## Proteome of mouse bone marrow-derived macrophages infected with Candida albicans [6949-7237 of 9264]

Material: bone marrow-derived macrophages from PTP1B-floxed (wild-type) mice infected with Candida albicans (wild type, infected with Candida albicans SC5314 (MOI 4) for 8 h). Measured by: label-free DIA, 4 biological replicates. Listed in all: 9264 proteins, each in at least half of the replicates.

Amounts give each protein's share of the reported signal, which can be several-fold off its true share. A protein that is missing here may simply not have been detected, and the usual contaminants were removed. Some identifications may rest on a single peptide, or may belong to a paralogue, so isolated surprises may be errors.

| symbol | accession | protein | matched species | amount (ppm) |
| --- | --- | --- | --- | --- |
| ASR1 | A0A1D8PEZ0 | Asr1p | Candida albicans | 2.6 |
| Sco1 | Q5SUC9 | Protein SCO1 homolog, mitochondrial | Mus musculus | 2.6 |
| Nrbf2 | Q8VCQ3 | Nuclear receptor-binding factor 2 | Mus musculus | 2.6 |
| KIS2 | Q5AKY0 | Kis2p | Candida albicans | 2.6 |
| Tsen34 | Q8BMZ5 | tRNA-splicing endonuclease subunit Sen34 | Mus musculus | 2.6 |
| COX23 | Q5A884 | Cytochrome c oxidase-assembly factor COX23, mitochondrial | Candida albicans | 2.6 |
| Ints2 | Q80UK8 | Integrator complex subunit 2 | Mus musculus | 2.6 |
| orf19.13093 | A0A1D8PKZ4 | Uncharacterized protein | Candida albicans | 2.6 |
| Mrpl27 | Q99N92 | Large ribosomal subunit protein bL27m | Mus musculus | 2.6 |
| orf19.11908 | Q59WE0 | UBX domain-containing protein | Candida albicans | 2.6 |
| mt-Nd2 | P03893 | NADH-ubiquinone oxidoreductase chain 2 | Mus musculus | 2.6 |
| Dph2 | Q9CR25 | 2-(3-amino-3-carboxypropyl)histidine synthase subunit 2 | Mus musculus | 2.6 |
| Fcgr4 | A0A0B4J1G0 | Low affinity immunoglobulin gamma Fc region receptor III-A | Mus musculus | 2.6 |
| Gemin4 | Q3URX8 | Q3Gem-associated protein 4 | Mus musculus | 2.6 |
| Ccnk | O88874 | Cyclin-K | Mus musculus | 2.6 |
| Plekhh1 | Q80TI1 | Pleckstrin homology domain-containing family H member 1 | Mus musculus | 2.6 |
| Rictor | Q6QI06 | Rapamycin-insensitive companion of mTOR | Mus musculus | 2.6 |
| Rnf149 | Q3U2C5 | E3 ubiquitin-protein ligase RNF149 | Mus musculus | 2.5 |
| Gba2 | Q69ZF3 | Non-lysosomal glucosylceramidase | Mus musculus | 2.5 |
| Wasl | Q91YD9 | Actin nucleation-promoting factor WASL | Mus musculus | 2.5 |
| Leo1 | Q5XJE5 | RNA polymerase-associated protein LEO1 | Mus musculus | 2.5 |
| Relch | Q148V7 | RAB11-binding protein RELCH | Mus musculus | 2.5 |
| Dph5 | Q9CWQ0 | Diphthine methyl ester synthase | Mus musculus | 2.5 |
| Hgh1 | Q8C3I8 | Protein HGH1 homolog | Mus musculus | 2.5 |
| SOF1 | Q5A7Q9 | rRNA-processing protein | Candida albicans | 2.5 |
| Aox2 | Q5SGK3 | Aldehyde oxidase 2 | Mus musculus | 2.5 |
| Col1a1 | P11087 | Collagen alpha-1(I) chain | Mus musculus | 2.5 |
| orf19.2687.1 | A0A1D8PLR5 | DNA-directed RNA polymerase core subunit | Candida albicans | 2.5 |
| Asb6 | Q91ZU1 | Ankyrin repeat and SOCS box protein 6 | Mus musculus | 2.5 |
| orf19.12155 | A0A1D8PL84 | PIN domain-containing protein | Candida albicans | 2.5 |
| CHZ1 | Q59RN6 | Histone H2A.Z-specific chaperone CHZ1 | Candida albicans | 2.5 |
| Pih1d1 | Q9CQJ2 | PIH1 domain-containing protein 1 | Mus musculus | 2.5 |
| Lrrc8c | Q8R502 | Volume-regulated anion channel subunit LRRC8C | Mus musculus | 2.5 |
| PLB5 | A0A1D8PEB1 | Lysophospholipase | Candida albicans | 2.5 |
| Mad2l1bp | Q9DCX1 | MAD2L1-binding protein | Mus musculus | 2.5 |
| UBA4 | Q59WH7 | Adenylyltransferase and sulfurtransferase UBA4 | Candida albicans | 2.5 |
| orf19.8954 | Q59YF2 | Uncharacterized protein | Candida albicans | 2.5 |
| orf19.7144 | A0A1D8PRL2 | Ribosome dissociation factor GTPase | Candida albicans | 2.5 |
| Anapc7 | Q9WVM3 | Anaphase-promoting complex subunit 7 | Mus musculus | 2.5 |
| Pgghg | Q8BP56 | Protein-glucosylgalactosylhydroxylysine glucosidase | Mus musculus | 2.5 |
| Cisd3 | B1AR13 | CDGSH iron-sulfur domain-containing protein 3, mitochondrial | Mus musculus | 2.5 |
| Dhx37 | Q6NZL1 | Q6DEAH (Asp-Glu-Ala-His) box polypeptide 37 | Mus musculus | 2.5 |
| Phkg2 | Q9DB30 | Phosphorylase b kinase gamma catalytic chain, liver/testis isoform | Mus musculus | 2.5 |
| Poglut2 | Q9JHP7 | Protein O-glucosyltransferase 2 | Mus musculus | 2.5 |
| Borcs6 | Q9D6W8 | BLOC-1-related complex subunit 6 | Mus musculus | 2.5 |
| KRE6 | A0A1D8PKB6 | Beta-glucan synthesis-associated protein | Candida albicans | 2.5 |
| orf19.13133 | A0A1D8PQ58 | FG-nucleoporin | Candida albicans | 2.5 |
| Tmem245 | B1AZA5 | Transmembrane protein 245 | Mus musculus | 2.5 |
| Dag1 | Q62165 | Dystroglycan 1 | Mus musculus | 2.5 |
| Ptbp2 | Q91Z31 | Polypyrimidine tract-binding protein 2 | Mus musculus | 2.5 |
| orf19.5394.1 | A0A1D8PIZ2 | Mitochondrial protein PET191 | Candida albicans | 2.5 |
| RAI1 | Q5AAT0 | Decapping nuclease RAI1 | Candida albicans | 2.5 |
| CFT1 | Q5AFT3 | Protein CFT1 | Candida albicans | 2.5 |
| orf19.6912 | A0A1D8PQT6 | Ethanolamine kinase | Candida albicans | 2.5 |
| Sil1 | Q9EPK6 | Nucleotide exchange factor SIL1 | Mus musculus | 2.5 |
| GPM2 | Q59VM6 | Phosphoglycerate mutase | Candida albicans | 2.5 |
| Ogdhl | B2RXT3 | B2oxoglutarate dehydrogenase (succinyl-transferring) | Mus musculus | 2.5 |
| Suz12 | Q80U70 | Polycomb protein Suz12 | Mus musculus | 2.5 |
| Orai1 | Q8BWG9 | Calcium release-activated calcium channel protein 1 | Mus musculus | 2.5 |
| Eri1 | Q7TMF2 | 3'-5' exoribonuclease 1 | Mus musculus | 2.5 |
| Ndufb1 | P0DN34 | NADH dehydrogenase [ubiquinone] 1 beta subcomplex subunit 1 | Mus musculus | 2.5 |
| orf19.11243 | Q59M28 | Elongator complex protein 4 | Candida albicans | 2.5 |
| Krit1 | Q6S5J6 | Krev interaction trapped protein 1 | Mus musculus | 2.5 |
| Alg3 | Q8K2A8 | Dol-P-Man:Man(5)GlcNAc(2)-PP-Dol alpha-1,3-mannosyltransferase | Mus musculus | 2.5 |
| Rbks | Q8R1Q9 | Ribokinase | Mus musculus | 2.5 |
| SYS3 | A0A1D8PSD4 | Sys3p | Candida albicans | 2.5 |
| Kti12 | Q9D1R2 | Protein KTI12 homolog | Mus musculus | 2.5 |
| orf19.11791 | A0A1D8PNJ2 | trimethyllysine dioxygenase | Candida albicans | 2.5 |
| orf19.10731 | Q59MK3 | rRNA-processing protein | Candida albicans | 2.5 |
| Zfyve21 | Q8VCM3 | Zinc finger FYVE domain-containing protein 21 | Mus musculus | 2.5 |
| Tmem63a | Q91YT8 | Mechanosensitive cation channel TMEM63A | Mus musculus | 2.5 |
| Uap1 | Q91YN5 | UDP-N-acetylhexosamine pyrophosphorylase | Mus musculus | 2.5 |
| orf19.11396 | A0A1D8PNX8 | Eukaryotic translation initiation factor 4E | Candida albicans | 2.5 |
| Dusp22 | Q99N11 | Dual specificity protein phosphatase 22 | Mus musculus | 2.5 |
| orf19.8859 | Q5A435 | Prefoldin subunit 4 | Candida albicans | 2.5 |
| BBP | Q5AED9 | Branchpoint-bridging protein | Candida albicans | 2.5 |
| Rbl1 | Q64701 | Retinoblastoma-like protein 1 | Mus musculus | 2.4 |
| Rpl37 | Q9D823 | Large ribosomal subunit protein eL37 | Mus musculus | 2.4 |
| NAT5 | A0A1D8PSM5 | Peptide alpha-N-acetyltransferase subunit | Candida albicans | 2.4 |
| ATX1 | A0A1D8PTB8 | Copper metallochaperone | Candida albicans | 2.4 |
| orf19.8523 | Q5AH92 | PITH domain-containing protein | Candida albicans | 2.4 |
| orf19.8626 | Q59KJ6 | AP complex subunit sigma | Candida albicans | 2.4 |
| NSA1 | Q5A2T0 | Ribosome biogenesis protein NSA1 | Candida albicans | 2.4 |
| Sowahc | Q8C0J6 | Ankyrin repeat domain-containing protein SOWAHC | Mus musculus | 2.4 |
| Tox4 | Q8BU11 | TOX high mobility group box family member 4 | Mus musculus | 2.4 |
| Cdc42ep4 | Q9JM96 | Cdc42 effector protein 4 | Mus musculus | 2.4 |
| Slc35b1 | P97858 | Solute carrier family 35 member B1 | Mus musculus | 2.4 |
| VPS27 | Q5ABD9 | Vacuolar protein sorting-associated protein 27 | Candida albicans | 2.4 |
| AHR1 | Q5A4F3 | Adhesion and hyphal regulator 1 | Candida albicans | 2.4 |
| orf19.10957 | A0A1D8PPS8 | Rho-GAP domain-containing protein | Candida albicans | 2.4 |
| orf19.11996 | Q59TB0 | NAD(P)-binding protein | Candida albicans | 2.4 |
| MSH6 | A0A1D8PFM1 | DNA mismatch repair protein | Candida albicans | 2.4 |
| orf19.9514 | Q5A1N7 | OTU domain-containing protein | Candida albicans | 2.4 |
| Fuca2 | Q99KR8 | Plasma alpha-L-fucosidase | Mus musculus | 2.4 |
| Gins4 | Q99LZ3 | DNA replication complex GINS protein SLD5 | Mus musculus | 2.4 |
| Slc35a3 | Q8R1T4 | UDP-N-acetylglucosamine transporter | Mus musculus | 2.4 |
| SSU72 | Q59UG2 | RNA polymerase II subunit A C-terminal domain phosphatase SSU72 | Candida albicans | 2.4 |
| Elof1 | P60003 | Transcription elongation factor 1 homolog | Mus musculus | 2.4 |
| orf19.9614 | A0A1D8PG46 | Scaffold protein Nfu/NifU N-terminal domain-containing protein | Candida albicans | 2.4 |
| orf19.13806 | Q5A315 | Uncharacterized protein | Candida albicans | 2.4 |
| BUD23 | Q5A1M9 | 18S rRNA (Guanine1575-N7)-methyltransferase | Candida albicans | 2.4 |
| Cxxc1 | Q9CWW7 | CXXC-type zinc finger protein 1 | Mus musculus | 2.4 |
| Riox1 | Q9JJF3 | Ribosomal oxygenase 1 | Mus musculus | 2.4 |
| Lum | P51885 | Lumican | Mus musculus | 2.4 |
| Wdr4 | Q9EP82 | tRNA (guanine-N(7)-)-methyltransferase non-catalytic subunit WDR4 | Mus musculus | 2.4 |
| orf19.11754 | Q5AGA2 | Zinc finger PHD-type domain-containing protein | Candida albicans | 2.4 |
| orf19.13497 | Q5AB94 | Vacuolar protein sorting-associated protein 29 | Candida albicans | 2.4 |
| Nudt10/Nudt11/Nudt4 | P0C027 | Diphosphoinositol polyphosphate phosphohydrolase 3-alpha | Mus musculus | 2.4 |
| Fkbp1b | Q9Z2I2 | Peptidyl-prolyl cis-trans isomerase FKBP1B | Mus musculus | 2.4 |
| H2bc26/H2bu2 | Q8CGP0 | Histone H2B type 3-B | Mus musculus | 2.4 |
| Vnn1 | Q9Z0K8 | Pantetheinase | Mus musculus | 2.4 |
| Mfn2 | Q80U63 | Mitofusin-2 | Mus musculus | 2.4 |
| Snx10 | Q9CWT3 | Sorting nexin-10 | Mus musculus | 2.4 |
| orf19.12740 | Q5A3J5 | DUF605-domain-containing protein | Candida albicans | 2.4 |
| CYT2 | Q5AMR8 | Holocytochrome c-type synthase | Candida albicans | 2.4 |
| Timm21 | Q8CCM6 | Mitochondrial import inner membrane translocase subunit Tim21 | Mus musculus | 2.4 |
| orf19.9659 | A0A1D8PG13 | Transcription factor IIF subunit | Candida albicans | 2.4 |
| orf19.13660 | A0A1D8PDU5 | Uncharacterized protein | Candida albicans | 2.4 |
| Pir | Q9D711 | Pirin | Mus musculus | 2.4 |
| orf19.7036 | A0A1D8PQP1 | Growth regulation protein | Candida albicans | 2.4 |
| Ralgapa1 | Q6GYP7 | Ral GTPase-activating protein subunit alpha-1 | Mus musculus | 2.4 |
| Dcun1d2 | Q8BZJ7 | DCN1-like protein 2 | Mus musculus | 2.4 |
| RMS1 | A0A1D8PNN9 | Ribosomal lysine N-methyltransferase 4 | Candida albicans | 2.4 |
| Fabp7 | P51880 | Fatty acid-binding protein, brain | Mus musculus | 2.4 |
| Stn1 | Q8K2X3 | CST complex subunit STN1 | Mus musculus | 2.4 |
| orf19.8089 | Q5A283 | Bifunctional AAA family ATPase chaperone/translocase | Candida albicans | 2.4 |
| Ly6e | Q64253 | Lymphocyte antigen 6E | Mus musculus | 2.4 |
| Mafg | O54790 | Transcription factor MafG | Mus musculus | 2.3 |
| VPS17 | Q5A8Z0 | Vacuolar protein sorting-associated protein 17 | Candida albicans | 2.3 |
| Gpat4 | Q8K2C8 | Glycerol-3-phosphate acyltransferase 4 | Mus musculus | 2.3 |
| Dlgap5 | Q8K4R9 | Disks large-associated protein 5 | Mus musculus | 2.3 |
| Rhbdd1 | Q8BHC7 | Rhomboid-related protein 4 | Mus musculus | 2.3 |
| Plch1 | Q4KWH5 | 1-phosphatidylinositol 4,5-bisphosphate phosphodiesterase eta-1 | Mus musculus | 2.3 |
| Ubr7 | Q8BU04 | Putative E3 ubiquitin-protein ligase UBR7 | Mus musculus | 2.3 |
| SSK2 | A0A1D8PM87 | MAP kinase kinase kinase | Candida albicans | 2.3 |
| Med1 | Q925J9 | Mediator of RNA polymerase II transcription subunit 1 | Mus musculus | 2.3 |
| Yrdc | Q3U5F4 | Threonylcarbamoyl-AMP synthase | Mus musculus | 2.3 |
| orf19.7193 | A0A1D8PRG7 | B30.2/SPRY domain-containing protein | Candida albicans | 2.3 |
| Phactr2 | A1L3S9 | A1L3Phosphatase and actin regulator | Mus musculus | 2.3 |
| Tdrkh | Q80VL1 | Tudor and KH domain-containing protein | Mus musculus | 2.3 |
| orf19.11957 | A0A1D8PD74 | NADP-dependent oxidoreductase domain-containing protein | Candida albicans | 2.3 |
| Slc9a7 | Q8BLV3 | Sodium/hydrogen exchanger 7 | Mus musculus | 2.3 |
| Dph1 | Q5NCQ5 | 2-(3-amino-3-carboxypropyl)histidine synthase subunit 1 | Mus musculus | 2.3 |
| Myo7a | P97479 | Unconventional myosin-VIIa | Mus musculus | 2.3 |
| Unk | Q8BL48 | RING finger protein unkempt homolog | Mus musculus | 2.3 |
| Eogt | Q8BYW9 | EGF domain-specific O-linked N-acetylglucosamine transferase | Mus musculus | 2.3 |
| Slc30a5 | Q8R4H9 | Proton-coupled zinc antiporter SLC30A5 | Mus musculus | 2.3 |
| Ttc7b | E9Q6P5 | Tetratricopeptide repeat protein 7B | Mus musculus | 2.3 |
| Cav2 | Q9WVC3 | Caveolin-2 | Mus musculus | 2.3 |
| HMI1 | A0A1D8PUB1 | DNA helicase | Candida albicans | 2.3 |
| orf19.13905 | Q5AGY6 | Sulfhydryl oxidase | Candida albicans | 2.3 |
| Pclaf | Q9CQX4 | PCNA-associated factor | Mus musculus | 2.3 |
| orf19.12008 | A0A1D8PCL3 | SUI1 domain-containing protein | Candida albicans | 2.3 |
| P2ry4 | Q9JJS7 | P2Y purinoceptor 4 | Mus musculus | 2.3 |
| DCR1 | A0A1D8PM62 | Ribonuclease III | Candida albicans | 2.3 |
| Rrp7a | Q9D1C9 | Ribosomal RNA-processing protein 7 homolog A | Mus musculus | 2.3 |
| Abca9 | Q8K449 | ATP-binding cassette sub-family A member 9 | Mus musculus | 2.3 |
| orf19.6901 | A0A1D8PQS6 | 5'-(N(7)-methyl 5'-triphosphoguanosine)-(mRNA) diphosphatase | Candida albicans | 2.3 |
| TAF12 | Q5ADM2 | Transcription initiation factor TFIID subunit 12 domain-containing protein | Candida albicans | 2.3 |
| HEM14 | A0A1D8PEF0 | Protoporphyrinogen oxidase | Candida albicans | 2.3 |
| Lipt2 | Q9D009 | Octanoyl-[acyl-carrier-protein]:protein N-octanoyltransferase LIPT2, mitochondrial | Mus musculus | 2.3 |
| Map3k21 | Q8VDG6 | Mitogen-activated protein kinase kinase kinase 21 | Mus musculus | 2.3 |
| orf19.6667 | A0A1D8PNP8 | Histone deacetylase complex subunit SAP30 Sin3 binding domain-containing protein | Candida albicans | 2.3 |
| Pnpla6 | Q3TRM4 | Patatin-like phospholipase domain-containing protein 6 | Mus musculus | 2.3 |
| Slc39a10 | Q6P5F6 | Zinc transporter ZIP10 | Mus musculus | 2.3 |
| Ecd | Q9CS74 | Protein ecdysoneless homolog | Mus musculus | 2.3 |
| Hide1 | Q75VT8 | Protein HIDE1 | Mus musculus | 2.3 |
| orf19.11214 | A0A1D8PS74 | ER membrane protein complex subunit 5 | Candida albicans | 2.3 |
| Znf385a | Q8VD12 | Zinc finger protein 385A | Mus musculus | 2.3 |
| orf19.10747 | Q5A892 | HECT-type E3 ubiquitin transferase | Candida albicans | 2.3 |
| Dennd1b | Q3U1T9 | DENN domain-containing protein 1B | Mus musculus | 2.3 |
| Dvl2 | Q60838 | Segment polarity protein dishevelled homolog DVL-2 | Mus musculus | 2.3 |
| Kdm5a | Q3UXZ9 | Lysine-specific demethylase 5A | Mus musculus | 2.3 |
| Q9CRC3 | Q9CRC3 | UPF0235 protein C15orf40 homolog | Mus musculus | 2.3 |
| Ints9 | Q8K114 | Integrator complex subunit 9 | Mus musculus | 2.3 |
| Ptpn2 | Q06180 | Tyrosine-protein phosphatase non-receptor type 2 | Mus musculus | 2.3 |
| orf19.7422 | A0A1D8PKG5 | Uncharacterized protein | Candida albicans | 2.3 |
| Mrpl58 | Q8R035 | Large ribosomal subunit protein mL62 | Mus musculus | 2.3 |
| AGE1 | A0A1D8PD25 | ADP-ribosylation factor GTPase-activating protein | Candida albicans | 2.3 |
| orf19.10647 | Q5A0W1 | UBX domain-containing protein | Candida albicans | 2.3 |
| GIT2 | A0A1D8PN12 | Glycerophosphodiester transporter GIT2 | Candida albicans | 2.3 |
| Sbf2 | E9PXF8 | Myotubularin-related protein 13 | Mus musculus | 2.3 |
| orf19.7182 | A0A1D8PRG9 | Putative tRNA acetyltransferase | Candida albicans | 2.3 |
| Cox16 | Q9CR63 | Cytochrome c oxidase assembly protein COX16 homolog, mitochondrial | Mus musculus | 2.2 |
| PEP8 | A0A1D8PJS7 | Retromer subunit | Candida albicans | 2.2 |
| Iba57 | Q8CAK1 | Iron-sulfur cluster assembly factor IBA57, mitochondrial | Mus musculus | 2.2 |
| orf19.7393 | A0A1D8PKE0 | NADH/NAD(+) kinase | Candida albicans | 2.2 |
| orf19.13776 | Q5A345 | Synchronized import protein 1 | Candida albicans | 2.2 |
| FTR2 | A0A1D8PFV2 | Ftr2p | Candida albicans | 2.2 |
| Cd300lb | Q3U497 | CMRF35-like molecule 7 | Mus musculus | 2.2 |
| Wwox | Q91WL8 | WW domain-containing oxidoreductase | Mus musculus | 2.2 |
| Cfb | P04186 | Complement factor B | Mus musculus | 2.2 |
| orf19.7957 | A0A1D8PJN1 | Cleavage and polyadenylation specificity factor subunit 2 | Candida albicans | 2.2 |
| Tle3 | Q08122 | Transducin-like enhancer protein 3 | Mus musculus | 2.2 |
| Abcd4 | O89016 | Lysosomal cobalamin transporter ABCD4 | Mus musculus | 2.2 |
| Ubac1 | Q8VDI7 | Ubiquitin-associated domain-containing protein 1 | Mus musculus | 2.2 |
| Mrps21 | P58059 | Small ribosomal subunit protein bS21m | Mus musculus | 2.2 |
| orf19.9855 | A0A1D8PEZ5 | NUC153 domain-containing protein | Candida albicans | 2.2 |
| VAN1 | A0A1D8PKT1 | Van1p | Candida albicans | 2.2 |
| Mrpl11 | Q9CQF0 | Large ribosomal subunit protein uL11m | Mus musculus | 2.2 |
| Samd4b | Q80XS6 | Protein Smaug homolog 2 | Mus musculus | 2.2 |
| orf19.12759 | A0A1D8PM03 | Calnexin | Candida albicans | 2.2 |
| Gpr89 | Q8BS95 | Golgi pH regulator | Mus musculus | 2.2 |
| Haus4 | Q8BFT2 | HAUS augmin-like complex subunit 4 | Mus musculus | 2.2 |
| orf19.14182 | A0A1D8PHG9 | GRIP domain-containing protein | Candida albicans | 2.2 |
| Mrpl55 | Q9CZ83 | Large ribosomal subunit protein mL55 | Mus musculus | 2.2 |
| orf19.13958 | Q59PS7 | Glycosidase | Candida albicans | 2.2 |
| Ulk3 | Q3U3Q1 | Serine/threonine-protein kinase ULK3 | Mus musculus | 2.2 |
| orf19.10185 | A0A1D8PLR8 | Hydroxyacyl-thioester dehydratase | Candida albicans | 2.2 |
| Ppp1r11 | Q8K1L5 | E3 ubiquitin-protein ligase PPP1R11 | Mus musculus | 2.2 |
| Dbr1 | Q923B1 | Lariat debranching enzyme | Mus musculus | 2.2 |
| Rsf1 | E9PWW9 | E9Remodeling and spacing factor 1 | Mus musculus | 2.2 |
| Pcdh7 | A0A0A6YY83 | A0A0A6Protocadherin 7 | Mus musculus | 2.2 |
| Noc4l | Q8BHY2 | Nucleolar complex protein 4 homolog | Mus musculus | 2.2 |
| Pign | Q9R1S3 | GPI ethanolamine phosphate transferase 1 | Mus musculus | 2.2 |
| Gxylt1 | Q3UHH8 | Glucoside xylosyltransferase 1 | Mus musculus | 2.2 |
| orf19.10075 | A0A1D8PS00 | 3'-5'-exodeoxyribonuclease | Candida albicans | 2.2 |
| IRA2 | A0A1D8PFE8 | Ras GTPase activating protein | Candida albicans | 2.2 |
| Cnot7 | Q60809 | CCR4-NOT transcription complex subunit 7 | Mus musculus | 2.2 |
| Selenoo | Q9DBC0 | Protein adenylyltransferase SelO, mitochondrial | Mus musculus | 2.2 |
| ISU1 | Q5AGZ0 | Iron-sulfur cluster assembly protein | Candida albicans | 2.2 |
| Cirbp | P60824 | Cold-inducible RNA-binding protein | Mus musculus | 2.2 |
| Upf3b | Q3ULL6 | Q3UPF3 regulator of nonsense transcripts homolog B (yeast) | Mus musculus | 2.2 |
| Tut4 | B2RX14 | Terminal uridylyltransferase 4 | Mus musculus | 2.2 |
| orf19.7326 | A0A1D8PTX3 | Protein-lysine N-methyltransferase | Candida albicans | 2.2 |
| PEX5 | O74711 | Peroxisomal targeting signal receptor | Candida albicans | 2.2 |
| Polr2l | P62876 | DNA-directed RNA polymerases I, II, and III subunit RPABC5 | Mus musculus | 2.2 |
| orf19.1367.1 | A0A1D8PIL9 | Complex I-B15 | Candida albicans | 2.2 |
| Tbpl1 | P62340 | TATA box-binding protein-like 1 | Mus musculus | 2.2 |
| Tbl1x | Q9QXE7 | F-box-like/WD repeat-containing protein TBL1X | Mus musculus | 2.2 |
| Secisbp2l | Q6A098 | Selenocysteine insertion sequence-binding protein 2-like | Mus musculus | 2.2 |
| Cox15 | Q8BJ03 | Heme A synthase COX15 | Mus musculus | 2.2 |
| Gpr107 | Q8BUV8 | Protein GPR107 | Mus musculus | 2.2 |
| RIB2 | A0A1D8PND6 | Bifunctional DRAP deaminase/tRNA pseudouridine synthase | Candida albicans | 2.2 |
| Wdr70 | Q3TWF6 | WD repeat-containing protein 70 | Mus musculus | 2.2 |
| MDN1 | A0A1D8PL61 | Midasin | Candida albicans | 2.2 |
| Rpp38 | Q80UU2 | Ribonuclease P protein subunit p38 | Mus musculus | 2.2 |
| POP2 | Q5A8L5 | CCR4-NOT core DEDD family RNase subunit | Candida albicans | 2.2 |
| Ncor1 | Q60974 | Nuclear receptor corepressor 1 | Mus musculus | 2.2 |
| orf19.14175 | A0A1D8PHI7 | Ribosome biogenesis protein NOP53 | Candida albicans | 2.2 |
| Txnl4a | P83877 | Thioredoxin-like protein 4A | Mus musculus | 2.2 |
| Lrrc58 | Q3UGP9 | Leucine-rich repeat-containing protein 58 | Mus musculus | 2.2 |
| SMF12 | A0A1D8PHV2 | Divalent metal ion transporter | Candida albicans | 2.2 |
| orf19.9679 | Q59RI7 | JAB1/MPN/MOV34 metalloenzyme domain-containing protein | Candida albicans | 2.2 |
| PMT5 | Q5ACU3 | Dolichyl-phosphate-mannose--protein mannosyltransferase 5 | Candida albicans | 2.1 |
| Ccnt1 | Q9QWV9 | Cyclin-T1 | Mus musculus | 2.1 |
| RIB1 | Q5A1Y2 | GTP cyclohydrolase II | Candida albicans | 2.1 |
| orf19.13931 | Q5AGW0 | Major facilitator superfamily (MFS) profile domain-containing protein | Candida albicans | 2.1 |
| Xxylt1 | Q3U4G3 | Xyloside xylosyltransferase 1 | Mus musculus | 2.1 |
| Ndufa1 | O35683 | NADH dehydrogenase [ubiquinone] 1 alpha subcomplex subunit 1 | Mus musculus | 2.1 |
| Arsk | Q9D2L1 | Arylsulfatase K | Mus musculus | 2.1 |
| Qrsl1 | Q9CZN8 | Glutamyl-tRNA(Gln) amidotransferase subunit A, mitochondrial | Mus musculus | 2.1 |
| Aktip | Q64362 | AKT-interacting protein | Mus musculus | 2.1 |
| Ggta1 | P23336 | N-acetyllactosaminide alpha-1,3-galactosyltransferase | Mus musculus | 2.1 |
| Slc38a2 | Q8CFE6 | Sodium-coupled neutral amino acid symporter 2 | Mus musculus | 2.1 |
| Pam16 | Q9CQV1 | Mitochondrial import inner membrane translocase subunit TIM16 | Mus musculus | 2.1 |
| orf19.8566 | Q5A4Z5 | Uncharacterized protein | Candida albicans | 2.1 |
| Tlr4 | Q9QUK6 | Toll-like receptor 4 | Mus musculus | 2.1 |
| orf19.9355 | A0A1D8PMA4 | Uncharacterized protein | Candida albicans | 2.1 |
| SNF2 | A0A1D8PGK4 | SWI/SNF catalytic subunit | Candida albicans | 2.1 |
| orf19.12171 | A0A1D8PL76 | Elongator subunit | Candida albicans | 2.1 |
| Mif4gd | Q3UBZ5 | MIF4G domain-containing protein | Mus musculus | 2.1 |
| orf19.12032 | Q5AMT3 | Putative methyltransferase | Candida albicans | 2.1 |
| C1qtnf3 | Q9ES30 | Complement C1q tumor necrosis factor-related protein 3 | Mus musculus | 2.1 |
| DBP8 | Q59PR3 | ATP-dependent RNA helicase DBP8 | Candida albicans | 2.1 |
| Prps1l1 | Q32M04 | Q32ribose-phosphate diphosphokinase | Mus musculus | 2.1 |
| Ramac | Q9CQY2 | RNA guanine-N7 methyltransferase activating subunit | Mus musculus | 2.1 |
| Ftsj1 | Q8CBC7 | tRNA (cytidine(32)/guanosine(34)-2'-O)-methyltransferase | Mus musculus | 2.1 |
| Phf6 | Q9D4J7 | PHD finger protein 6 | Mus musculus | 2.1 |
| Pten | O08586 | Phosphatidylinositol 3,4,5-trisphosphate 3-phosphatase and dual-specificity protein phosphatase PTEN | Mus musculus | 2.1 |
| Mlst8 | Q9DCJ1 | Target of rapamycin complex subunit LST8 | Mus musculus | 2.1 |
| RGA2 | Q5AMQ3 | Rga2p | Candida albicans | 2.1 |
| orf19.12257 | Q5APH1 | Translation machinery-associated protein 16 | Candida albicans | 2.1 |
| Ankmy2 | Q3TPE9 | Ankyrin repeat and MYND domain-containing protein 2 | Mus musculus | 2.1 |
| REX2 | A0A1D8PGG3 | Rex2p | Candida albicans | 2.1 |
| SKY1 | A0A1D8PDS9 | Serine/threonine protein kinase | Candida albicans | 2.1 |
| Thada | A8C756 | tRNA (32-2'-O)-methyltransferase regulator THADA | Mus musculus | 2.1 |
| VPS20 | Q5AH99 | ESCRT-III subunit protein | Candida albicans | 2.1 |
| Pptc7 | Q6NVE9 | Protein phosphatase PTC7 homolog | Mus musculus | 2.1 |
| orf19.10457 | Q5AIB3 | Protein transport protein BOS1 | Candida albicans | 2.1 |
| orf19.11473 | Q5AK30 | DNA-directed RNA polymerase III subunit RPC9 | Candida albicans | 2.1 |
| Nxt2/Nxt1 | Q3UNA4 | NTF2-related export protein 2 | Mus musculus | 2.1 |
| Tmem209 | Q8BRG8 | Transmembrane protein 209 | Mus musculus | 2.1 |
| YPD1 | Q59WC6 | Phosphorelay intermediate protein YPD1 | Candida albicans | 2.1 |
| RPD3 | A0A1D8PSA6 | Histone deacetylase | Candida albicans | 2.1 |
| YUH2 | A0A1D8PNY8 | Ubiquitin carboxyl-terminal hydrolase | Candida albicans | 2.1 |
| Slc35b3 | Q922Q5 | Adenosine 3'-phospho 5'-phosphosulfate transporter 2 | Mus musculus | 2.1 |
| Ercc4 | Q9QZD4 | DNA repair endonuclease XPF | Mus musculus | 2.1 |
| Nrf1 | Q9WU00 | Nuclear respiratory factor 1 | Mus musculus | 2.1 |